PP_3359 (Hydroxycinnamic acid degradation regulator), Pseudomonas putida

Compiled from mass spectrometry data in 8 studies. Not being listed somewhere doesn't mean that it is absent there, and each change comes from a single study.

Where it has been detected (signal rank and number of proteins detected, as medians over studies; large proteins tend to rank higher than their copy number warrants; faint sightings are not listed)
- cultured cells  #1100 of 1900 (6 studies, 610 to 1800)

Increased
- engineered Pseudomonas putida KT2440 strain grown in M9 minimal medium; p-coumarate added to D-alanine and L-malate vs D-alanine and L-malate alone: 4.7× (n=3)

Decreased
- Pseudomonas putida KT2440 CRISPRi strains engineered for isoprenol production; CRISPRi PP_0812+PP_0813+PP_0814 vs control strain: 2.2× (n=3)
- rhamnolipid-producing Pseudomonas putida JAG1 (KT2440 derivative) cells grown in M9 mineral medium; acetate vs glucose as sole carbon source: 1.5× (n=5)